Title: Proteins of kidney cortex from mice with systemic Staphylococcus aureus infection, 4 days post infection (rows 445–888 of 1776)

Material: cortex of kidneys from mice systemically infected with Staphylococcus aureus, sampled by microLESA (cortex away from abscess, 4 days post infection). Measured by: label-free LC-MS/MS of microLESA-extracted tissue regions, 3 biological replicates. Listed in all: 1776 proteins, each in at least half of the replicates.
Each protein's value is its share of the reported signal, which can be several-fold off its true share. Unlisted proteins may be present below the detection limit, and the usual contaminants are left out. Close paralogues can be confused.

rank	gene	name	amount (ppm)	detected in
445	Krt18	Keratin, type I cytoskeletal 18	180	3/3
446	Ftl1	Ferritin light chain 1	180	3/3
447	Hnrnpd	Heterogeneous nuclear ribonucleoprotein D0	180	3/3
448	Serpina1e	Alpha-1-antitrypsin 1-5	180	3/3
449	Eci2	Enoyl-CoA delta isomerase 2	180	3/3
450	Enpep	Glutamyl aminopeptidase	180	3/3
451	Rpl9	Large ribosomal subunit protein uL6	180	3/3
452	Cs	Citrate synthase, mitochondrial	180	3/3
453	Itgb1	Integrin beta-1	180	3/3
454	A2m	Alpha-2-macroglobulin-P	180	3/3
455	Pak2	Serine/threonine-protein kinase PAK 2	180	3/3
456	Ptbp1	Polypyrimidine tract-binding protein 1	180	3/3
457	Eea1	Early endosome antigen 1	180	3/3
458	Atp6v1d	V-type proton ATPase subunit D	180	3/3
459	Snx5	Sorting nexin-5	170	3/3
460	Rab5c	Ras-related protein Rab-5C	170	3/3
461	Klk1	Kallikrein-1	170	3/3
462	Uqcr10	Cytochrome b-c1 complex subunit 9	170	3/3
463	Add1	Alpha-adducin	170	3/3
464	C1qbp	Complement component 1 Q subcomponent-binding protein, mitochondrial	170	3/3
465	Sorbs1	Sorbin and SH3 domain-containing protein 1	170	3/3
466	Ngp	Neutrophilic granule protein	170	2/3
467	Cap1	Adenylyl cyclase-associated protein 1	170	3/3
468	Clta	Clathrin light chain A	170	3/3
469	Rpl34	Large ribosomal subunit protein eL34	170	3/3
470	Acsl1	Long-chain-fatty-acid--CoA ligase 1	170	3/3
471	Pacsin2	Protein kinase C and casein kinase substrate in neurons protein 2	170	3/3
472	Fubp1	Far upstream element-binding protein 1	170	3/3
473	Hk1	Hexokinase-1	170	3/3
474	Apoe	Apolipoprotein E	170	3/3
475	Bsg	Basigin	170	3/3
476	Blvra	Biliverdin reductase A	170	3/3
477	Rab7a	Ras-related protein Rab-7a	170	3/3
478	Sf3b2	Splicing factor 3B subunit 2	160	3/3
479	Ddx5	Probable ATP-dependent RNA helicase DDX5	160	3/3
480	Pdlim5	PDZ and LIM domain protein 5	160	3/3
481	Apoa2	Apolipoprotein A-II	160	3/3
482	Cct5	T-complex protein 1 subunit epsilon	160	3/3
483	Bdh2	Dehydrogenase/reductase SDR family member 6	160	3/3
484	Acaa1a	3-ketoacyl-CoA thiolase A, peroxisomal	160	3/3
485	Fabp3	Fatty acid-binding protein, heart	160	3/3
486	Aass	Alpha-aminoadipic semialdehyde synthase, mitochondrial	160	3/3
487	Tagln	Transgelin	160	3/3
488	Cd2ap	CD2-associated protein	160	3/3
489	Sumo2	Small ubiquitin-related modifier 2	160	3/3
490	Lrpprc	Leucine-rich PPR motif-containing protein, mitochondrial	160	3/3
491	Gatd3	Glutamine amidotransferase-like class 1 domain-containing protein 3, mitochondrial	160	3/3
492	Kif5b	Kinesin-1 heavy chain	160	3/3
493	Vps35	Vacuolar protein sorting-associated protein 35	160	3/3
494	Gstz1	Maleylacetoacetate isomerase	160	3/3
495	Eef1g	Elongation factor 1-gamma	160	3/3
496	Rps15	Small ribosomal subunit protein uS19	150	3/3
497	Mrpl12	Large ribosomal subunit protein bL12m	150	3/3
498	Tst	Thiosulfate sulfurtransferase	150	3/3
499	Rpl26	Large ribosomal subunit protein uL24	150	2/3
500	Rab2a/Rab2b	Ras-related protein Rab-2A	150	3/3
501	Col6a1	Collagen alpha-1(VI) chain	150	3/3
502	Pls3	Plastin-3	150	3/3
503	Pawr	PRKC apoptosis WT1 regulator protein	150	3/3
504	Cct4	T-complex protein 1 subunit delta	150	3/3
505	Chmp4b	Charged multivesicular body protein 4b	150	3/3
506	Rpl15	Large ribosomal subunit protein eL15	150	3/3
507	Skp1	S-phase kinase-associated protein 1	150	3/3
508	Capzb	F-actin-capping protein subunit beta	150	3/3
509	Atp6v1h	V-type proton ATPase subunit H	140	3/3
510	Rps2	Small ribosomal subunit protein uS5	140	3/3
511	Copa	Coatomer subunit alpha	140	3/3
512	Rpl14	Large ribosomal subunit protein eL14	140	3/3
513	Vdac2	Non-selective voltage-gated ion channel VDAC2	140	3/3
514	Lmnb2	Lamin-B2	140	3/3
515	Numa1	Nuclear mitotic apparatus protein 1	140	3/3
516	Ndufb10	NADH dehydrogenase [ubiquinone] 1 beta subcomplex subunit 10	140	3/3
517	Rbmxl1/Rbmx	RNA binding motif protein, X-linked-like-1	140	3/3
518	Fth1	Ferritin heavy chain	140	3/3
519	Hnrnpab	Heterogeneous nuclear ribonucleoprotein A/B	140	3/3
520	Ugp2	UTP--glucose-1-phosphate uridylyltransferase	140	3/3
521	Syncrip	Heterogeneous nuclear ribonucleoprotein Q	140	3/3
522	Ak2	Adenylate kinase 2, mitochondrial	140	3/3
523	Suclg1	Succinate--CoA ligase [ADP/GDP-forming] subunit alpha, mitochondrial	140	3/3
524	Sec61b	Protein transport protein Sec61 subunit beta	140	3/3
525	Ogdh	2-oxoglutarate dehydrogenase complex component E1	140	3/3
526	Vars1	Valine--tRNA ligase	140	3/3
527	Ckmt1	Creatine kinase U-type, mitochondrial	140	3/3
528	Ctnnd1	Catenin delta-1	140	3/3
529	Fau	Ubiquitin-like FUBI-ribosomal protein eS30 fusion protein	140	3/3
530	Atp5if1	ATPase inhibitor, mitochondrial	140	3/3
531	Pgm1	Phosphoglucomutase-1	140	3/3
532	Srsf6	Serine/arginine-rich splicing factor 6	140	3/3
533	Arpc4	Actin-related protein 2/3 complex subunit 4	140	3/3
534	Ahcyl2	Putative adenosylhomocysteinase 3	130	3/3
535	Mlec	Malectin	130	3/3
536	Phb2	Prohibitin-2	130	3/3
537	Vapb	Vesicle-associated membrane protein-associated protein B	130	3/3
538	Plg	Plasminogen	130	3/3
539	Rps21	Small ribosomal subunit protein eS21	130	3/3
540	Erh	Enhancer of rudimentary homolog	130	3/3
541	Atp2a2	Sarcoplasmic/endoplasmic reticulum calcium ATPase 2	130	3/3
542	Hdgf	Hepatoma-derived growth factor	130	3/3
543	Col18a1	Collagen alpha-1(XVIII) chain	130	3/3
544	Cyc1	Cytochrome c1, heme protein, mitochondrial	130	3/3
545	Krt7	Keratin, type II cytoskeletal 7	130	3/3
546	Myo6	Unconventional myosin-VI	130	3/3
547	Cstb	Cystatin-B	130	3/3
548	Mmut	Methylmalonyl-CoA mutase, mitochondrial	130	3/3
549	Clint1	Clathrin interactor 1	130	3/3
550	Purb	Transcriptional regulator protein Pur-beta	130	3/3
551	Rpn2	Dolichyl-diphosphooligosaccharide--protein glycosyltransferase subunit 2	130	3/3
552	Cct2	T-complex protein 1 subunit beta	130	3/3
553	Septin11	Septin-11	130	3/3
554	Park7	Parkinson disease protein 7 homolog	130	3/3
555	Aldh8a1	2-aminomuconic semialdehyde dehydrogenase	130	3/3
556	Plec	Plectin	130	3/3
557	Sorbs2	Sorbin and SH3 domain-containing protein 2	130	3/3
558	Stx7	Syntaxin-7	130	3/3
559	Usp5	Ubiquitin carboxyl-terminal hydrolase 5	130	3/3
560	Snrpd2	Small nuclear ribonucleoprotein Sm D2	130	3/3
561	Csrp1	Cysteine and glycine-rich protein 1	120	3/3
562	Serpinf2	Alpha-2-antiplasmin	120	3/3
563	Hmga1	High mobility group protein HMG-I/HMG-Y	120	3/3
564	Atp6v1c1	V-type proton ATPase subunit C 1	120	3/3
565	Wdr1	WD repeat-containing protein 1	120	3/3
566	Gclc	Glutamate--cysteine ligase catalytic subunit	120	3/3
567	Dhrs4	Dehydrogenase/reductase SDR family member 4	120	3/3
568	Fahd2a	Oxaloacetate tautomerase Fahd2a, mitochondrial	120	3/3
569	Ddx3x/D1Pas1	ATP-dependent RNA helicase DDX3X	120	3/3
570	Arf3/Arf1/Arf2	ADP-ribosylation factor 3	120	3/3
571	Ahsg	Alpha-2-HS-glycoprotein	120	3/3
572	Nucks1	Nuclear ubiquitous casein and cyclin-dependent kinase substrate 1	120	2/3
573	Nid1	Nidogen-1	120	3/3
574	Aak1	AP2-associated protein kinase 1	120	3/3
575	Atp6v0a4	V-type proton ATPase 116 kDa subunit a 4	120	3/3
576	Blvrb	Flavin reductase (NADPH)	120	3/3
577	Gsr	Glutathione reductase, mitochondrial	120	3/3
578	Palm	Paralemmin-1	120	3/3
579	Psma1	Proteasome subunit alpha type-1	120	3/3
580	Ehd4	EH domain-containing protein 4	120	3/3
581	Hspa1b/Hspa1a	Heat shock 70 kDa protein 1B	120	3/3
582	Rpl12	Large ribosomal subunit protein uL11	120	3/3
583	Ces1c	Carboxylesterase 1C	120	3/3
584	Orm1	Alpha-1-acid glycoprotein 1	120	2/3
585	Tinag	Tubulointerstitial nephritis antigen-like	120	3/3
586	Ssb	Lupus La protein homolog	120	3/3
587	Sqor	Sulfide:quinone oxidoreductase, mitochondrial	120	3/3
588	Rps9	Small ribosomal subunit protein uS4	120	3/3
589	Rars1	Arginine--tRNA ligase, cytoplasmic	120	3/3
590	Hp1bp3	Heterochromatin protein 1-binding protein 3	120	3/3
591	Anxa11	Annexin A11	120	3/3
592	Galm	Galactose mutarotase	120	3/3
593	Myo1c	Unconventional myosin-Ic	120	3/3
594	Gatm	Glycine amidinotransferase, mitochondrial	120	3/3
595	Oplah	5-oxoprolinase	120	3/3
596	Gipc2	PDZ domain-containing protein GIPC2	120	3/3
597	Rpl27a	Large ribosomal subunit protein uL15	110	3/3
598	Nedd8	Ubiquitin-like protein NEDD8	110	3/3
599	Ldhd	Probable D-lactate dehydrogenase, mitochondrial	110	3/3
600	Cct6a	T-complex protein 1 subunit zeta	110	3/3
601	Cpt2	Carnitine O-palmitoyltransferase 2, mitochondrial	110	3/3
602	Acin1	Apoptotic chromatin condensation inducer in the nucleus	110	3/3
603	Rpl28	Large ribosomal subunit protein eL28	110	3/3
604	Cct8	T-complex protein 1 subunit theta	110	3/3
605	Mtdh	Protein LYRIC	110	3/3
606	Mtco2	Cytochrome c oxidase subunit 2	110	3/3
607	Rps27	Small ribosomal subunit protein eS27	110	3/3
608	Hsd17b10	3-hydroxyacyl-CoA dehydrogenase type-2	110	3/3
609	Fbl	rRNA 2'-O-methyltransferase fibrillarin	110	3/3
610	Myo18a	Unconventional myosin-XVIIIa	110	3/3
611	Ndufa9	NADH dehydrogenase [ubiquinone] 1 alpha subcomplex subunit 9, mitochondrial	110	3/3
612	Krt8	Keratin, type II cytoskeletal 8	110	3/3
613	Cnpy2	Protein canopy homolog 2	110	3/3
614	Eif5b	Eukaryotic translation initiation factor 5B	110	3/3
615	Rbm39	RNA-binding protein 39	110	3/3
616	Tubb2a/Tubb2b	Tubulin beta-2A chain	110	3/3
617	Psmd6	26S proteasome non-ATPase regulatory subunit 6	110	3/3
618	Actr3	Actin-related protein 3	110	3/3
619	Snrnp70	U1 small nuclear ribonucleoprotein 70 kDa	110	3/3
620	Slc4a1	Band 3 anion transport protein	110	3/3
621	Canx	Calnexin	110	3/3
622	Srsf2	Serine/arginine-rich splicing factor 2	110	3/3
623	Hao2	2-Hydroxyacid oxidase 2	110	3/3
624	Rnh1	Ribonuclease inhibitor	110	3/3
625	Snx3	Sorting nexin-3	110	3/3
626	Acsm1	Acyl-coenzyme A synthetase ACSM1, mitochondrial	110	3/3
627	Twf1	Twinfilin-1	110	3/3
628	H2-D1/H2-L	H-2 class I histocompatibility antigen, D-B alpha chain	100	3/3
629	Hnrnpf	Heterogeneous nuclear ribonucleoprotein F	100	3/3
630	Rac2	Ras-related C3 botulinum toxin substrate 2	100	3/3
631	Itih3	Inter-alpha-trypsin inhibitor heavy chain H3	100	3/3
632	Ndufs3	NADH dehydrogenase [ubiquinone] iron-sulfur protein 3, mitochondrial	100	3/3
633	Serpina1d	Alpha-1-antitrypsin 1-4	100	3/3
634	Hnrnpc	Heterogeneous nuclear ribonucleoproteins C1/C2	100	3/3
635	Dcxr	L-xylulose reductase	100	3/3
636	Ugt1a7	UDP-glucuronosyltransferase 1A7	100	3/3
637	Sf3a1	Splicing factor 3A subunit 1	100	3/3
638	Tax1bp3	Tax1-binding protein 3	100	3/3
639	Eprs1	Bifunctional glutamate/proline--tRNA ligase	100	3/3
640	Pdcd5	Programmed cell death protein 5	100	3/3
641	Bpnt1	3'(2'),5'-bisphosphate nucleotidase 1	100	3/3
642	Kng2	Kininogen 2	100	3/3
643	Hmgn1	Non-histone chromosomal protein HMG-14	100	3/3
644	Slc22a2	Solute carrier family 22 member 2	100	3/3
645	Pcbp1	Poly(rC)-binding protein 1	100	3/3
646	Lgals3	Galectin-3	100	2/3
647	Psme2	Proteasome activator complex subunit 2	100	3/3
648	Mpp1	55 kDa erythrocyte membrane protein	100	3/3
649	Aldh3a2	Aldehyde dehydrogenase family 3 member A2	100	3/3
650	Gldc	Glycine dehydrogenase (decarboxylating), mitochondrial	100	2/3
651	Cobll1	Cordon-bleu protein-like 1	100	3/3
652	Hspb1	Heat shock protein beta-1	100	3/3
653	Gnb1	Guanine nucleotide-binding protein G(I)/G(S)/G(T) subunit beta-1	100	3/3
654	Atp6v1b1	V-type proton ATPase subunit B, kidney isoform	100	3/3
655	Ddx21	Nucleolar RNA helicase 2	99	3/3
656	Lsp1	Lymphocyte-specific protein 1	99	3/3
657	Rpl10a	Large ribosomal subunit protein uL1	99	3/3
658	Matr3	Matrin-3	98	3/3
659	Dpep1	Dipeptidase 1	98	3/3
660	Cand1	Cullin-associated NEDD8-dissociated protein 1	98	3/3
661	Marcks	Myristoylated alanine-rich C-kinase substrate	97	3/3
662	Gas2	Growth arrest-specific protein 2	97	3/3
663	Cdc37	Hsp90 co-chaperone Cdc37	97	3/3
664	Gsta3	Glutathione S-transferase A3	97	3/3
665	Fam107b	Protein FAM107B	96	3/3
666	Ewsr1	RNA-binding protein EWS	96	3/3
667	Lima1	LIM domain and actin-binding protein 1	96	3/3
668	Ctnnb1	Catenin beta-1	95	3/3
669	Myh10	Myosin-10	95	3/3
670	Col6a2	Collagen alpha-2(VI) chain	95	3/3
671	Igfbp7	Insulin-like growth factor-binding protein 7	95	2/3
672	Atp2b4	Plasma membrane calcium-transporting ATPase 4	95	3/3
673	Ybx3	Y-box-binding protein 3	95	3/3
674	Ces2c	Acylcarnitine hydrolase	94	3/3
675	Ndufa7	NADH dehydrogenase [ubiquinone] 1 alpha subcomplex subunit 7	94	3/3
676	Mccc2	Methylcrotonoyl-CoA carboxylase beta chain, mitochondrial	94	3/3
677	Ppp1r9b	Neurabin-2	94	2/3
678	FAM120A	Constitutive coactivator of PPAR-gamma-like protein 1	94	3/3
679	Ndufv2	NADH dehydrogenase [ubiquinone] flavoprotein 2, mitochondrial	94	3/3
680	Gnai2	Guanine nucleotide-binding protein G(i) subunit alpha-2	93	3/3
681	Rps25	Small ribosomal subunit protein eS25	93	2/3
682	Pa2g4	Proliferation-associated protein 2G4	93	3/3
683	Lamc1	Laminin subunit gamma-1	93	3/3
684	Iqgap2	Ras GTPase-activating-like protein IQGAP2	93	3/3
685	Pdha1	Pyruvate dehydrogenase E1 component subunit alpha, somatic form, mitochondrial	93	3/3
686	Chd4	Chromodomain-helicase-DNA-binding protein 4	93	3/3
687	Spta1	Spectrin alpha chain, erythrocytic 1	93	3/3
688	Ppp1ca	Serine/threonine-protein phosphatase PP1-alpha catalytic subunit	93	3/3
689	Cenpv	Centromere protein V	93	3/3
690	Igkc	Immunoglobulin kappa constant	93	3/3
691	Rps23	Small ribosomal subunit protein uS12	93	3/3
692	Top1	DNA topoisomerase 1	93	3/3
693	Sars1	Serine--tRNA ligase, cytoplasmic	92	3/3
694	Serpina1c/Serpina1a	Alpha-1-antitrypsin 1-3	92	3/3
695	Slc25a13	Electrogenic aspartate/glutamate antiporter SLC25A13, mitochondrial	92	3/3
696	Hmgn2	Non-histone chromosomal protein HMG-17	92	3/3
697	Cfb	Complement factor B	92	3/3
698	Prkcsh	Glucosidase 2 subunit beta	92	3/3
699	Hsdl2	Hydroxysteroid dehydrogenase-like protein 2	92	3/3
700	Txnrd1	Thioredoxin reductase 1, cytoplasmic	92	3/3
701	Tmod3	Tropomodulin-3	91	3/3
702	Arpc3	Actin-related protein 2/3 complex subunit 3	91	3/3
703	Efhd2	EF-hand domain-containing protein D2	90	3/3
704	Ddx17	Probable ATP-dependent RNA helicase DDX17	90	3/3
705	Vwa5a	von Willebrand factor A domain-containing protein 5A	90	3/3
706	Khk	Ketohexokinase	90	3/3
707	Lyz2	Lysozyme C-2	89	3/3
708	Slc16a1	Monocarboxylate transporter 1	89	3/3
709	Mug1/Mug2	Murinoglobulin-1	89	3/3
710	Reep5	Receptor expression-enhancing protein	89	3/3
711	Atp5f1e	ATP synthase F(1) complex subunit epsilon, mitochondrial	89	2/3
712	Mapre1	Microtubule-associated protein RP/EB family member 1	89	3/3
713	Ndufv1	NADH dehydrogenase [ubiquinone] flavoprotein 1, mitochondrial	88	3/3
714	Snd1	Staphylococcal nuclease domain-containing protein 1	87	3/3
715	Ndufb4	NADH dehydrogenase [ubiquinone] 1 beta subcomplex subunit 4	87	3/3
716	Luc7l2	Putative RNA-binding protein Luc7-like 2	87	3/3
717	Erp29	Endoplasmic reticulum resident protein 29	87	3/3
718	Cox7a2	Cytochrome c oxidase subunit 7A2, mitochondrial	86	3/3
719	Ddx6	Probable ATP-dependent RNA helicase DDX6	86	3/3
720	Hmgcl	Hydroxymethylglutaryl-CoA lyase, mitochondrial	86	3/3
721	Akr7a2	Aflatoxin B1 aldehyde reductase member 2	86	3/3
722	Synpo	Synaptopodin	86	3/3
723	Dctn1	Dynactin subunit 1	85	3/3
724	Elavl1	ELAV-like protein 1	85	3/3
725	Ap2m1	AP-2 complex subunit mu	85	3/3
726	Vamp8	Vesicle-associated membrane protein 8	85	3/3
727	Ranbp1	Ran-specific GTPase-activating protein	85	3/3
728	Ak4	Adenylate kinase 4, mitochondrial	85	3/3
729	Dglucy	D-glutamate cyclase, mitochondrial	85	3/3
730	Cda	Cytidine deaminase	84	3/3
731	Nsf	Vesicle-fusing ATPase	84	3/3
732	Gcdh	Glutaryl-CoA dehydrogenase, mitochondrial	84	3/3
733	Cct7	T-complex protein 1 subunit eta	84	3/3
734	Zyx	Zyxin	84	3/3
735	Dync1li1	Cytoplasmic dynein 1 light intermediate chain 1	84	3/3
736	Paics	Bifunctional phosphoribosylaminoimidazole carboxylase/phosphoribosylaminoimidazole succinocarboxamide synthetase	83	3/3
737	Idh3b	Isocitrate dehydrogenase	83	3/3
738	Aadat	Kynurenine/alpha-aminoadipate aminotransferase, mitochondrial	83	3/3
739	Saa2	Serum amyloid A-2 protein	83	3/3
740	Acnat1	Acyl-coenzyme A amino acid N-acyltransferase 1	82	3/3
741	Btf3l4	Transcription factor BTF3 homolog 4	82	3/3
742	Pls1	Plastin-1	82	3/3
743	Thrap3	Thyroid hormone receptor-associated protein 3	82	2/3
744	Nit2	Omega-amidase NIT2	82	3/3
745	Serbp1	SERPINE1 mRNA-binding protein 1	81	3/3
746	Lonp1	Lon protease homolog, mitochondrial	81	3/3
747	Crip2	Cysteine-rich protein 2	81	2/3
748	Emilin1	EMILIN-1	81	3/3
749	Pafah1b1	Platelet-activating factor acetylhydrolase IB subunit beta	80	3/3
750	Srsf3	Serine/arginine-rich splicing factor 3	79	3/3
751	Ppp1cc	Serine/threonine-protein phosphatase PP1-gamma catalytic subunit	79	3/3
752	Akr1c21	Aldo-keto reductase family 1 member C21	79	3/3
753	Anxa7	Annexin A7	79	3/3
754	Hyou1	Hypoxia up-regulated protein 1	79	3/3
755	Hmgb2	High mobility group protein B2	79	3/3
756	Lum	Lumican	78	3/3
757	Lcn2	Neutrophil gelatinase-associated lipocalin	78	3/3
758	Cops4	COP9 signalosome complex subunit 4	78	3/3
759	Set	Protein SET	78	3/3
760	Bcam	Basal cell adhesion molecule	77	3/3
761	Cyb5r3	NADH-cytochrome b5 reductase 3	77	3/3
762	Apoo	MICOS complex subunit Mic26	77	3/3
763	Cox6c	Cytochrome c oxidase subunit 6C	77	3/3
764	Eef1b	Elongation factor 1-beta	77	3/3
765	Erlin2	Erlin-2	77	3/3
766	Crocc	Rootletin	76	3/3
767	Copb1	Coatomer subunit beta	76	3/3
768	Vnn1	Pantetheinase	76	3/3
769	Clic4	Chloride intracellular channel protein 4	76	3/3
770	Rab10	Ras-related protein Rab-10	76	3/3
771	Ppt1	Palmitoyl-protein thioesterase 1	75	3/3
772	Pah	Phenylalanine-4-hydroxylase	75	3/3
773	Myl3/Myl1	Myosin light chain 3	75	2/3
774	Psmb6	Proteasome subunit beta type-6	75	3/3
775	Psma5	Proteasome subunit alpha type-5	75	3/3
776	Ddx1	ATP-dependent RNA helicase DDX1	75	3/3
777	Gnb2/Gnb4	Guanine nucleotide-binding protein G(I)/G(S)/G(T) subunit beta-2	74	3/3
778	Gbp2	Guanylate-binding protein 2	74	3/3
779	Nes	Nestin	74	3/3
780	Ethe1	Persulfide dioxygenase ETHE1, mitochondrial	74	3/3
781	Ndufa10	NADH dehydrogenase [ubiquinone] 1 alpha subcomplex subunit 10, mitochondrial	74	3/3
782	Eif2s3x/Eif2s3y	Eukaryotic translation initiation factor 2 subunit 3, X-linked	74	3/3
783	Rab1a	Ras-related protein Rab-1A	74	3/3
784	Rps5	Small ribosomal subunit protein uS7	73	3/3
785	Fkbp3	Peptidyl-prolyl cis-trans isomerase FKBP3	73	3/3
786	Snx1	Sorting nexin-1	73	3/3
787	Sf1	Splicing factor 1	73	3/3
788	Cast	Calpastatin	73	3/3
789	Rap1b	Ras-related protein Rap-1b	73	3/3
790	Cfh	Complement factor H	73	3/3
791	Anxa3	Annexin A3	73	3/3
792	Timm13	Mitochondrial import inner membrane translocase subunit Tim13	72	3/3
793	Dmgdh	Dimethylglycine dehydrogenase, mitochondrial	72	3/3
794	Tjp2	Tight junction protein 2	72	3/3
795	Eif4g1	Eukaryotic translation initiation factor 4 gamma 1	72	3/3
796	Dstn	Destrin	72	3/3
797	Psat1	Phosphoserine aminotransferase	72	3/3
798	Akap12	A-kinase anchor protein 12	72	3/3
799	Ddx39b	Spliceosome RNA helicase Ddx39b	72	3/3
800	Psma6	Proteasome subunit alpha type-6	71	3/3
801	Pdxk	Pyridoxal kinase	71	3/3
802	Dnm2	Dynamin-2	71	3/3
803	Cct3	T-complex protein 1 subunit gamma	71	3/3
804	Tpr	Nucleoprotein TPR	71	3/3
805	Ganab	Neutral alpha-glucosidase AB	70	3/3
806	Apool	MICOS complex subunit Mic27	70	3/3
807	Npl	N-acetylneuraminate lyase	70	3/3
808	Hexb	Beta-hexosaminidase subunit beta	70	3/3
809	Fus	RNA-binding protein FUS	70	3/3
810	Edf1	Endothelial differentiation-related factor 1	70	3/3
811	Pakap	PALM2-AKAP2 fusion protein	70	3/3
812	Sri	Sorcin	70	2/3
813	H6pd	GDH/6PGL endoplasmic bifunctional protein	70	3/3
814	Glrx5	Glutaredoxin-related protein 5, mitochondrial	69	3/3
815	Gstt2	Glutathione S-transferase theta-2	69	3/3
816	Snx6	Sorting nexin-6	69	3/3
817	Eif3g	Eukaryotic translation initiation factor 3 subunit G	69	3/3
818	Lpp	Lipoma-preferred partner homolog	69	3/3
819	Slc12a1	Solute carrier family 12 member 1	69	3/3
820	Cdc42	Cell division control protein 42 homolog	69	3/3
821	Ddt	D-dopachrome decarboxylase	69	3/3
822	Epb41l2	Band 4.1-like protein 2	69	3/3
823	Vwa8	von Willebrand factor A domain-containing protein 8	68	3/3
824	Hmgcs2	Hydroxymethylglutaryl-CoA synthase, mitochondrial	68	3/3
825	Hars1	Histidine--tRNA ligase, cytoplasmic	68	3/3
826	Vat1	Synaptic vesicle membrane protein VAT-1 homolog	68	3/3
827	Xpnpep1	Xaa-Pro aminopeptidase 1	68	3/3
828	Eif3a	Eukaryotic translation initiation factor 3 subunit A	68	3/3
829	Psmd3	26S proteasome non-ATPase regulatory subunit 3	67	3/3
830	Psmc1	26S proteasome regulatory subunit 4	67	3/3
831	Ndufb6	NADH dehydrogenase [ubiquinone] 1 beta subcomplex subunit 6	67	3/3
832	Hnrnpl	Heterogeneous nuclear ribonucleoprotein L	66	3/3
833	Map2k1	Dual specificity mitogen-activated protein kinase kinase 1	66	3/3
834	Sh3bgrl3	SH3 domain-binding glutamic acid-rich-like protein 3	66	3/3
835	Pdzd8	PDZ domain-containing protein 8	66	2/3
836	Coq9	Ubiquinone biosynthesis protein COQ9, mitochondrial	66	3/3
837	Sod1	Superoxide dismutase [Cu-Zn]	66	3/3
838	Lactb2	Endoribonuclease LACTB2	66	3/3
839	Mat2a	S-adenosylmethionine synthase isoform type-2	66	3/3
840	Tmed9	Transmembrane emp24 domain-containing protein 9	65	3/3
841	Psmd12	26S proteasome non-ATPase regulatory subunit 12	65	3/3
842	Dcps	m7GpppX diphosphatase	65	3/3
843	Hsd17b8	(3R)-3-hydroxyacyl-CoA dehydrogenase	64	3/3
844	Cnn2	Calponin-2	64	3/3
845	Irgm1	Immunity-related GTPase family M protein 1	64	2/3
846	Orm2	Alpha-1-acid glycoprotein 2	64	3/3
847	Hrg	Histidine-rich glycoprotein	63	3/3
848	Ddost	Dolichyl-diphosphooligosaccharide--protein glycosyltransferase 48 kDa subunit	63	3/3
849	Serpinc1	Antithrombin-III	63	3/3
850	Letm1	Mitochondrial proton/calcium exchanger protein	63	3/3
851	Rac1	Ras-related C3 botulinum toxin substrate 1	63	3/3
852	Atp6v1f	V-type proton ATPase subunit F	63	3/3
853	Gdi1	Rab GDP dissociation inhibitor alpha	63	3/3
854	Amacr	Alpha-methylacyl-CoA racemase	63	3/3
855	Gorasp2	Golgi reassembly-stacking protein 2	62	3/3
856	Rps10	Small ribosomal subunit protein eS10	62	3/3
857	Dpp4	Dipeptidyl peptidase 4	62	3/3
858	Lrg1	Leucine-rich HEV glycoprotein	62	3/3
859	Psmd9	26S proteasome non-ATPase regulatory subunit 9	62	3/3
860	Arhgap1	Rho GTPase-activating protein 1	62	3/3
861	Nfs1	Cysteine desulfurase	62	3/3
862	Snca	Alpha-synuclein	62	3/3
863	Nap1l4	Nucleosome assembly protein 1-like 4	62	3/3
864	Apeh	Acylamino-acid-releasing enzyme	62	3/3
865	Capza1	F-actin-capping protein subunit alpha-1	61	3/3
866	Rpl24	Large ribosomal subunit protein eL24	61	3/3
867	Glod4	Glyoxalase domain-containing protein 4	61	3/3
868	Cavin1	Caveolae-associated protein 1	61	3/3
869	Tcp1	T-complex protein 1 subunit alpha	61	3/3
870	Arpc2	Actin-related protein 2/3 complex subunit 2	61	3/3
871	Cnn3	Calponin-3	61	3/3
872	Dars1	Aspartate--tRNA ligase, cytoplasmic	61	3/3
873	Tardbp	TAR DNA-binding protein 43	61	3/3
874	Ppp2r1a	Serine/threonine-protein phosphatase 2A 65 kDa regulatory subunit A alpha isoform	60	3/3
875	Aspa	Aspartoacylase	60	3/3
876	Mybbp1a	Myb-binding protein 1A	60	3/3
877	Copg1	Coatomer subunit gamma-1	60	3/3
878	Psmc2	26S proteasome regulatory subunit 7	60	3/3
879	Ralb	Ras-related protein Ral-B	60	3/3
880	Cth	Cystathionine gamma-lyase	59	3/3
881	Icam1	Intercellular adhesion molecule 1	59	3/3
882	Eif1/Eif1b	Eukaryotic translation initiation factor 1	59	3/3
883	Rps26	Small ribosomal subunit protein eS26	59	2/3
884	Lta4h	Leukotriene A-4 hydrolase	59	3/3
885	Bpgm	Bisphosphoglycerate mutase	59	3/3
886	Rps7	Small ribosomal subunit protein eS7	59	3/3
887	Actr2	Actin-related protein 2	59	3/3
888	Nid2	Nidogen-2	59	3/3